Mus musculus Gatm – Glycine amidinotransferase, mitochondrial

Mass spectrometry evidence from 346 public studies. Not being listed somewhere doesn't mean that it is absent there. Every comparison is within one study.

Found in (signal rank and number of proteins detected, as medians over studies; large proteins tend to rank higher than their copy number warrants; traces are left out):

  liver endothelial cells	#120 of 4100 (1 study)
  kidney	#140 of 4800 (28 studies, middle half 74 to 180)
  kidney tubules	#200 of 6100 (2 studies, 92 to 310)
  kidney (Mus musculus with Mouse kidney parvovirus)	#140 of 2100 (1 study)
  liver sinusoidal endothelial cells	#240 of 6500 (1 study)
  pancreas	#220 of 4800 (4 studies, 180 to 290)
  N9 microglia	#290 of 6300 (1 study)
  spinal cord macrophages	#370 of 8400 (1 study)
  J774A.1 cells	#500 of 5900 (1 study)
  lung fibroblasts	#580 of 7100 (1 study)
  brain endothelial cells	#390 of 3100 (7 studies, 300 to 720)
  spinal cord stem cell cultures	#510 of 4900 (1 study)
  neural stem cells	#460 of 4000 (3 studies, 100 to 5500)
  spinal cord neural stem cells	#570 of 5400 (1 study)
  KP-1 cells	#480 of 3600 (1 study)
  cerebral microvessels	#390 of 2300 (1 study)
  KPK cells	#510 of 3700 (1 study)
  dorsal root ganglion macrophages	#380 of 1900 (1 study)
  kidney cortex	#370 of 1700 (2 studies, 140 to 590)
  glomerulus	#580 of 4200 (5 studies, 330 to 2200)
  preCFU-E bone marrow progenitors	#610 of 4400 (1 study)
  cortical GFP-negative cells	#580 of 3900 (2 studies, 280 to 880)
  sciatic nerve	#750 of 6400 (5 studies, 280 to 1500)
  colon epithelium (Mus musculus with Citrobacter rodentium)	#750 of 6300 (1 study)
  E0771 cells	#750 of 6000 (1 study)
  lung adenocarcinoma cells	#790 of 5500 (1 study)
  dorsal root ganglion	#940 of 7900 (3 studies, 830 to 990)
  splenic red pulp macrophages	#880 of 6400 (1 study)
  AML cells	#860 of 5600 (1 study)
  microglia	#890 of 6000 (9 studies, middle half 760 to 1100)
  LLC cells	#870 of 5500 (1 study)
  C2C12 cells	#980 of 6100 (2 studies, 690 to 1300)
  testis	#980 of 5500 (8 studies, middle half 670 to 1800)
  iKras PDAC cells	#950 of 5100 (1 study)
  lineage-negative bone marrow cells	#840 of 4000 (1 study)
  immortalized macrophages	#790 of 3400 (2 studies, 580 to 990)
  C2C12 myotubes	#820 of 3700 (4 studies, 600 to 1400)
  mixed forebrain culture	#800 of 3300 (1 study)
  pancreatic ductal adenocarcinoma xenograft (Homo sapiens with Mus musculus)	#740 of 2800 (1 study)
  MIN6 cells	#1300 of 8300 (1 study)
  monocytic MDSCs	#660 of 1900 (1 study)
  C2C12 myoblasts	#650 of 1700 (1 study)
  Th17 cells	#1100 of 4600 (2 studies, 340 to 1800)
  cultured microglia	#1400 of 7000 (1 study)
  primary myoblasts	#1200 of 5000 (2 studies, 680 to 1700)
  RAW264.7 cells	#1200 of 5100 (4 studies, 1100 to 1400)
  MutuDC cells	#1400 of 6400 (1 study)
  forebrain	#1500 of 7600 (1 study)
  ovary	#1500 of 6900 (2 studies, 1400 to 1600)
  fetal liver HSPCs	#1100 of 3800 (1 study)
  suprachiasmatic nucleus	#750 of 1500 (1 study)
  IMG microglial cells	#1700 of 7700 (2 studies, 1400 to 2000)
  abscess interface (Mus musculus with Staphylococcus aureus)	#910 of 2200 (1 study)
  glomeruli	#1900 of 9700 (1 study)
  RAW264.7 cells (Mus musculus with Streptococcus suis)	#1100 of 2800 (1 study)
  glomerular endothelial cells	#1300 of 4000 (1 study)
  kidney glomerulus	#1900 of 8800 (1 study)
  bone marrow-derived macrophages	#1200 of 3600 (11 studies, middle half 840 to 1700)
  pancreatic islets	#1600 of 5900 (5 studies, 800 to 2300)
  preosteoclasts	#1600 of 5600 (1 study)
  bone marrow	#1500 of 4400 (4 studies, 800 to 1700)
  neuroblastoma tumor	#2000 of 8200 (2 studies, 870 to 3100)
  spinal cord	#1600 of 5300 (2 studies)
  astrocytes	#1800 of 6800 (2 studies, 840 to 2900)
  spleen	#2000 of 7500 (9 studies, middle half 1300 to 2700)
  bone marrow monocytes	#1500 of 4100 (1 study)
  preMegE bone marrow progenitors	#1500 of 4200 (1 study)
  bone marrow neutrophils	#1500 of 4000 (3 studies, 1100 to 1800)
  renal proximal tubule cells	#1100 of 2000 (1 study)
  NSC-34 cells	#2000 of 6300 (1 study)
  LSK hematopoietic stem and progenitor cells	#990 of 1500 (1 study)
  cortical cultures (Mus musculus with Human alphaherpesvirus 1)	#1600 of 4100 (1 study)
  ML-1 cells	#2100 of 7000 (1 study)
  thalamus	#2400 of 8800 (1 study)
  cerebral cortex	#2200 of 6800 (7 studies, 1700 to 4900)
  brainstem	#1500 of 3300 (1 study)
  immortalized bone marrow-derived macrophages	#1900 of 4800 (4 studies, 1500 to 3400)
  cortical cultures	#1800 of 4200 (1 study)
  dentate gyrus	#2000 of 4700 (1 study)
  mesangial cells	#1700 of 3500 (1 study)
  pancreatic cancer cells	#2400 of 7100 (1 study)
  RIL-175 cells	#1300 of 1900 (1 study)
  leukemia stem cells	#2300 of 6100 (2 studies, 1700 to 2800)
  LM3 cells	#2200 of 5800 (1 study)
  liver-recruited macrophages	#2000 of 4600 (1 study)
  cortex	#2500 of 6700 (1 study)
  skeletal muscle	#2500 of 6500 (3 studies, 1300 to 3400)
  reticulocytes	#1300 of 1900 (1 study)
  calvaria	#2100 of 4600 (1 study)
  muscle stem cells	#2600 of 6900 (1 study)
  cortical astrocytes	#2500 of 6500 (1 study)
  spermatogonia	#2700 of 7300 (1 study)
  muscle satellite cells	#1700 of 2700 (1 study)
  primary neurons	#3100 of 9200 (1 study)
  bone marrow-derived dendritic cells	#1600 of 2600 (1 study)
  cortical neurons	#2300 of 4900 (7 studies, 1400 to 3200)
  T cells	#2800 of 7400 (1 study)
  striatum	#2900 of 7800 (3 studies, 2600 to 4900)
  forearm bone	#2700 of 6400 (1 study)
  lung neutrophils	#2100 of 4000 (2 studies, 2100 to 2200)
  visceral adipose tissue	#3200 of 8700 (1 study)
  back skin	#2100 of 3600 (1 study)
  subcutaneous adipose tissue	#3200 of 8700 (1 study)
  forebrain excitatory neurons	#2400 of 4700 (1 study)
  hippocampal neurons	#3000 of 7300 (2 studies, 1700 to 4400)
  pelvis	#2800 of 6100 (1 study)
  cytotoxic T cells	#2900 of 6700 (4 studies, 1700 to 3600)
  synovial fluid cells	#2000 of 3100 (1 study)
  diaphragm	#2900 of 6100 (1 study)
  femur	#2900 of 6200 (1 study)
  corpus callosum	#2600 of 5100 (2 studies, 2000 to 3300)
  colon (Mus musculus with Citrobacter rodentium)	#2500 of 4700 (1 study)
  lung	#3000 of 6500 (6 studies, 2700 to 4900)
  large intestine	#3200 of 7300 (1 study)
  intestinal epithelial cells	#3200 of 7300 (1 study)
  forepaw	#2200 of 3500 (1 study)
  brain	#3000 of 6100 (21 studies, middle half 2800 to 3400)
  liver	#2900 of 5700 (38 studies, middle half 2200 to 3300)
  colon epithelial cells	#3200 of 6800 (3 studies, 830 to 4700)
  colon	#3000 of 6100 (6 studies, 2000 to 4900)
  podocytes	#2900 of 5500 (2 studies, 1600 to 4200)
  hypothalamus	#3200 of 6700 (4 studies, 2500 to 4200)
  cortical neurons (Mus musculus with West Nile virus)	#2700 of 4800 (1 study)
  Th2 cells	#3300 of 7200 (2 studies, 3200 to 3400)
  pancreatic epithelial cells	#2900 of 5400 (1 study)
  paw skin	#3300 of 6900 (2 studies, 2500 to 4100)
  bone marrow inflammatory monocytes	#3300 of 6700 (1 study)
  hippocampus	#3100 of 5800 (19 studies, middle half 2600 to 3500)
  blood progenitor cells	#3800 of 8300 (1 study)
  subcutaneous white adipose tissue	#3200 of 5900 (2 studies, 2900 to 3500)
  nucleus accumbens	#3100 of 5400 (1 study)
  prefrontal cortex	#3200 of 5600 (4 studies, 2100 to 3500)
  lung tumor	#3000 of 5000 (2 studies, 2300 to 3700)
  midbrain	#3100 of 5100 (1 study)
  stomach	#3900 of 7700 (3 studies, 3400 to 4700)
  CD4+ T cells	#3800 of 7100 (3 studies, 3500 to 4200)
  distal colon	#3500 of 6000 (1 study)
  gonadal adipose tissue	#3700 of 6400 (1 study)
  brown adipose tissue	#3700 of 6600 (2 studies, 3400 to 4100)
  small intestine	#4000 of 6900 (1 study)
  embryo head	#4100 of 7400 (1 study)
  cerebellum	#3800 of 6300 (6 studies, 2200 to 4400)
  intestine	#3800 of 6200 (2 studies, 2500 to 5200)
  round spermatids	#3700 of 5200 (1 study)
  jejunum	#4400 of 7600 (2 studies, 3100 to 5700)
  gonadal white adipocytes	#4400 of 7600 (1 study)
  cardiac outflow tract	#4100 of 6200 (1 study)
  thymus	#4800 of 7900 (2 studies, 4100 to 5500)
  mammary xenograft tumor (Homo sapiens with Mus musculus)	#5400 of 8100 (1 study)

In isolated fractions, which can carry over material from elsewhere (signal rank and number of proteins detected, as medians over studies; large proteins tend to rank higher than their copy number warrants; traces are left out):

  kidney, extracted fraction	#20 of 2300 (1 study)
  kidney, nuclear extract	#88 of 7200 (1 study)
  kidney, mitochondria	#66 of 1100 (2 studies, 51 to 80)
  kidney tubular epithelial cells, mitochondria	#110 of 1400 (1 study)
  placenta, extracellular vesicles	#120 of 1200 (1 study)
  brain microvessels, microvascular fragments	#500 of 9100 (1 study)
  splenic dendritic cells, intracellular compartment	#200 of 1500 (1 study)
  hippocampus, synaptic membranes	#420 of 2900 (1 study)
  bone marrow, membranes	#790 of 8500 (1 study)
  primary myoblasts, cytoplasm	#590 of 3800 (1 study)
  pancreatic cancer cells, culture medium	#710 of 2800 (1 study)
  iKras PDAC cells, OOPS organic phase	#720 of 2800 (1 study)
  MH-S cells, extracellular vesicles	#940 of 4300 (1 study)
  C2C12 cells, cytoplasm	#1200 of 6900 (1 study)
  prefrontal cortex, synaptic membranes	#850 of 3100 (1 study)
  cortical neuron soma, soma	#1700 of 5800 (1 study)

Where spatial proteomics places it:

  mitochondrion	liver, RAW264.7 cells

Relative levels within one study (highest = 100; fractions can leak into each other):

  kidney mitochondria 100, liver mitochondria 5, heart mitochondria 4, brown adipose tissue mitochondria 1
  kidney 100, heart 31, cerebellum 26, telencephalon 25, down to spleen 15
  kidney 100, brain 10, liver 10
  kidney 100, spleen 1, lung 1
  kidney 100, liver 10, brain 6
  kidney 100, spleen 17, bone marrow 15, brain 5, down to liver 2
  sciatic nerve 100, dorsal root ganglion 56, dorsal spinal cord 18, paw skin 16

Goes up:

  TLR9 ligand added vs none, in wild-type B cells stimulated with anti-IgM and anti-CD40, in splenic CD23+ B cells from mice, purified and stimulated in vitro: 5x (n=4)
  TLR9 ligand added vs none, in Rock1 knockout B cells stimulated with anti-IgM and anti-CD40, in splenic CD23+ B cells from mice, purified and stimulated in vitro: 5.3x (n=4)
  Spg11 knockout vs wild type, both after LPS priming and intracellular LPS, in 20,000×g organelle pellet of bone marrow-derived macrophages from mice: 5.7x (n=4)
  chronic inflammation vs control, in CD11b-low precursors, in Ly6C-high CD11b-low monocytes (homeostatic osteoclast precursors) sorted from bone marrow of mice: 2.3x (n=4)
  Candida albicans infection (5 days) vs PBS injection, in flow-sorted bone marrow neutrophils of adult mice: 3x (n=3)
  CD3/CD28 activation for 48 h vs non-stimulated, empty vector, in primary CD4+ T cells from mice transduced with an empty vector: 2.8x (n=4)
  Dot1l knockout vs wild type, in mouse CD8 T cells activated and expanded in culture for 8 days: 4.3x (n=4)
  SGC-0946 vs DMSO, in mouse CD8 T cells activated and expanded in culture for 8 days: 2.9x (n=4)
  wild-type C. rodentium-attached cells (6 dpi) vs uninfected, in EpCAM+ colonic epithelial cells sorted from distal colon of C57BL/6 mice: 2.5x (n=3)
  CRM12 C. rodentium-attached cells (6 dpi) vs uninfected, in EpCAM+ colonic epithelial cells sorted from distal colon of C57BL/6 mice: 2.7x (n=3)
  day 3 vs day 0 of reprogramming, CYLD-deficient, in mouse embryonic fibroblasts and early iPSC colonies during reprogramming with Yamanaka factors: 1.8x (n=3)
  Clpp knockout plus Lonp1 knockdown vs control, in immortalized mouse embryonic fibroblasts: quantified only in CLPP KO + LONP1 KD (n=3)
  Lonp1 siRNA knockdown vs non-targeting siRNA, both in Clpp knockout cells, in immortalized mouse embryonic fibroblasts: 3.5x (n=3)
  72 h of epiblast-like cell induction vs untreated, in mouse embryonic stem cells (E14TG2a) differentiated towards epiblast-like cells: quantified only in 72 h (n=4)
  wild-type Citrobacter rodentium infection vs uninfected, in intestinal epithelial cells isolated from the colon of mice: 3.3x (n=2)
  infection with Citrobacter rodentium lacking Map and EspF vs uninfected, in intestinal epithelial cells isolated from the colon of mice: 3x (n=2)
  4 weeks vs 1 week of age, in kidney of C57BL/6J mice: 2.5x (n=10)
  Slc6a6 (TauT) knockout vs wild type, in Lin-negative leukemia stem cells sorted from spleens of leukemic mice: 2.9x (n=5)
  SEKI melanoma xenograft cachexia vs tumour-free controls, females, in liver of BALB/c nude mice: 1.7x (n=2)
  Nedd4-2 conditional knockout vs control, both on vehicle food, in lungs of adult mice with doxycycline-inducible Nedd4-2 deletion in lung epithelial cells and littermate controls: quantified only in knockout (n=8)
  bleomycin-induced fibrosis at day 28 vs healthy day 0, in lung tissue of mice: 2.1x (n=4)
  bleomycin (21 days) vs PBS, in wild type, in lung of adult C57BL/6J mice: 1.6x (n=3)
  beta-cell Vps41 knockout vs floxed control, in pancreatic islets of female mice: 2.4x (n=3)
  homozygous Pdx1 P33T mutation vs wild type, in isolated pancreatic islets of 14-week-old male chow-fed C57BL/6N mice, cultured 24-48 h: 1.6x (n=6)
  ERK inhibitor (24 h) vs DMSO, in primary myoblasts isolated from mouse gastrocnemius muscle and expanded in culture: 3.1x (n=3)
  treated vs untreated, in proximal colon of mice: 2.3x (n=8)
  early diplotene vs late pachytene spermatocytes, in sorted male germ cells from mouse testis: 8.9x (n=3)
  smooth muscle-specific LRP1 knockout vs wild type, in superior mesenteric artery of 14-week-old mice: quantified only in LRP1 knockout (n=4)
  Mov10l1 conditional knockout vs littermate control, in testes of adult mice: 2.3x (n=5)

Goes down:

  trametinib plus nintedanib (3 days) vs untreated, in secreted proteins in concentrated culture supernatant of mouse 9091 pancreatic cancer cells: 2.4x (n=3)
  trametinib plus nintedanib (7 days) vs untreated, in secreted proteins in concentrated culture supernatant of mouse 9091 pancreatic cancer cells: 2.4x (n=3)
  GATA-2 -77 enhancer mutant vs wild type, in FACS-sorted blood progenitor cells from mice: 2.8x (n=3)
  Compound 27 Elovl1 inhibitor (5 days) vs vehicle, in cytoplasmic fraction of bone marrow cells from INR leukemic mice co-cultured with bone marrow endothelial cells: 1.9x (n=3)
  Compound 27 Elovl1 inhibitor (7 days) vs vehicle, in membrane fraction of bone marrow cells from INR leukemic mice co-cultured with bone marrow endothelial cells: 5.7x (n=3)
  4 weeks vs 1 week of age, in brain of C57BL/6J mice: 2x (n=9)
  Zbed6 knockout vs wild type, in C2C12 mouse myoblast cells: 1.9x
  FOXK1 overexpression vs empty vector, both activated with CD3/CD28 for 48 h, in primary CD4+ T cells from mice transduced with a Foxk1 vector vs primary CD4+ T cells from mice transduced with an empty vector: 1.9x (n=4)
  C. rodentium-attached vs non-attached cells, wild-type infection at 6 dpi, in EpCAM+ colonic epithelial cells sorted from distal colon of C57BL/6 mice: 1.7x (n=3)
  C. rodentium-attached vs non-attached cells, CRM12 infection at 6 dpi, in EpCAM+ colonic epithelial cells sorted from distal colon of C57BL/6 mice: 1.6x (n=3)
  Usp30 knockout vs wild type, IL-2 maintained, in in vitro activated cytotoxic T lymphocytes from mouse, maintained in IL-2: 3.4x (n=4)
  Usp30 knockout vs wild type, both restimulated with anti-CD3 for 4.5 h, in in vitro activated cytotoxic T lymphocytes from mouse, maintained in IL-2: 2.7x (n=4)
  Usp30 knockout vs wild type, both restimulated with anti-CD3 for 4.5 h plus cycloheximide, in in vitro activated cytotoxic T lymphocytes from mouse, maintained in IL-2: 2.9x (n=4)
  Pam3CSK4 (100 ng/mL, 6 h) vs untreated, in immortalized bone-marrow-derived macrophages from mice: 3.1x (n=3)
  extracellular Kdo2-lipid A (1 ng/mL, 24 h) vs untreated, in immortalized bone-marrow-derived macrophages from mice: 2.3x (n=3)
  Pam3CSK4 priming then transfected Kdo2-lipid A vs untreated, in immortalized bone-marrow-derived macrophages from mice: 3x (n=3)
  Pam3CSK4 priming then transfected lipid IVa vs untreated, in immortalized bone-marrow-derived macrophages from mice: 4.9x (n=3)
  unilateral ureteral obstruction vs sham operation, in kidney of adult mice: 12x (n=5)
  sepsis-associated acute kidney injury vs sepsis without kidney injury, both 24 h after LPS, in kidney of adult male C57BL/6 mice: 1.6x (n=6)
  liver-specific Uox knockout vs control, in kidney of mice with hepatocyte-specific Uox deletion and control mice: 1.9x (n=6)
  AML1-ETO-driven vs MLL-AF9-driven leukemia, in leukemia stem cell-enriched GFP+Kit+ bone marrow cells from mice transplanted with LSK cells transduced with an oncogene: 2.1x (n=4)
  4 weeks vs 1 week of age, in liver of C57BL/6J mice: 2.2x (n=10)
  450 mOsm/l medium vs 350 mOsm/l control, both at 37 °C, in quiescent primary lung fibroblasts from mice, grown to confluence in culture: 2.1x (n=2)
  APP NL-G-F knock-in vs wild type, 12 months old, in CD11b-positive microglia isolated from cerebrum of mice: 1.5x (n=3)
  cerulein-induced acute pancreatitis vs sham, in pancreas of mice: 1.7x (n=6)
  beta-cell Atg7 knockout vs littermate control, in islets of Langerhans from young adult mice: 1.6x (n=3)
  Maea conditional knockout vs wild type, in sorted blood reticulocytes of mice: 1.3x (n=3)
  4 weeks vs 1 week of age, in spleen of C57BL/6J mice: 1.5x (n=10)
  Stat3 S727 mutant vs wild type, in in vitro differentiated Th17 T cells from mouse: 3.9x (n=4)

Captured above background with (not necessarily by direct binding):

  Twinkle-APEX2 vs empty vector, in APEX2 proximity-labelling streptavidin pull-downs from mouse C2C12 myoblasts: quantified only in Twinkle-APEX2 (n=3)
  Twinkle-K320E-APEX2 vs empty vector, in APEX2 proximity-labelling streptavidin pull-downs from mouse C2C12 myoblasts: quantified only in K320E-APEX2 (n=3)
  SSBP1 antibody vs PABPC1 antibody, in antibody-guided proximity-labeling pull-downs from mouse RAW264.7 macrophage cells: 3.6x (n=3)

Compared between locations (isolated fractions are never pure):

  CD11b-high vs CD11b-low precursors, both from control mice, in Mus musculus bone marrow monocytes: 1.6x lower (n=4)
  brain capillary fraction vs whole brain lysate, in Mus musculus: 5.4x higher (n=4)
  isolated brain endothelial cells vs full brain tissue, in Mus musculus: 17x higher (n=4)
  cerebellum vs hippocampus, males, in Mus musculus synaptic membranes: 24x lower (n=4)
  GFP-positive interneurons vs GFP-negative cells, both from sham mice, in Mus musculus: 1.5x lower (n=6)
  dorsal spinal cord vs dorsal root ganglia, in Mus musculus: 3.1x lower (n=6)
  heart vs brown adipose tissue, in Mus musculus mitochondria: 3.8x higher (n=5)
  kidney vs liver, in Mus musculus mitochondria: 24x higher (n=5)
  kidney vs brain, in Mus musculus: 9.6x higher (n=2)
  kidney vs brain, in Mus musculus: 15x higher (n=2)
  kidney vs liver, ZT4, in Mus musculus nuclear extract: 53x higher (n=3)
  kidney vs liver, ZT7, in Mus musculus nuclear extract: 80x higher (n=3)
  kidney vs liver, ZT10, in Mus musculus nuclear extract: 110x higher (n=3)
  liver vs kidney, in Mus musculus: 4.4x lower (n=4)
  liver vs brain, in Mus musculus: 1.5x higher (n=2)
  lung vs kidney, in Mus musculus: 21000x lower (n=3)
  lung vs liver, ZT7, in Mus musculus nuclear extract: 2.6x lower (n=3)
  lung vs liver, ZT10, in Mus musculus nuclear extract: 4.5x lower (n=3)
  pDC vs cDC1, in Mus musculus: 11x lower (n=4)
  preCFU-E vs preMegE, both wild type, in Mus musculus: 3.5x higher (n=3)